## tryptophan synthase (TSBTYPE2) in Arabidopsis thaliana

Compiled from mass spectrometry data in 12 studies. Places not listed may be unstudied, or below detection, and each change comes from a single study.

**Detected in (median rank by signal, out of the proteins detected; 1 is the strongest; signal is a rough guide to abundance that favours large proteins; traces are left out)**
  seed | rank 420 of 4600 (2 studies, 410 to 440)
  seedling | rank 1400 of 3800 (5 studies, 1200 to 3300)
  shoot | rank 2000 of 3700 (1 study)
  whole plant | rank 3400 of 10000 (1 study)

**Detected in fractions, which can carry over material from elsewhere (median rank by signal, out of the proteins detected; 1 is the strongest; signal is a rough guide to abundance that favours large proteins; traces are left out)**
  cell suspension culture, soluble fraction | rank 520 of 6000 (1 study)
  seed, polysomes | rank 940 of 5300 (1 study)
  seed, monosomes | rank 1400 of 6300 (1 study)

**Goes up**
  gnat7 knockout vs wild type [rosette leaves of 7-week-old Arabidopsis thaliana Col-0 plants grown in short days]: 1.5x (n=4)
  proUBQ10::sfGFP-MfnG (OMY-producing) vs wild type [shoots of 14-day-old Arabidopsis thaliana seedlings grown on MS Gelzan plates]: 1.6x (n=3)

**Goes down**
  48 h vs 26 h after imbibition [seeds of Arabidopsis thaliana Col-0]: 1.5x (n=3)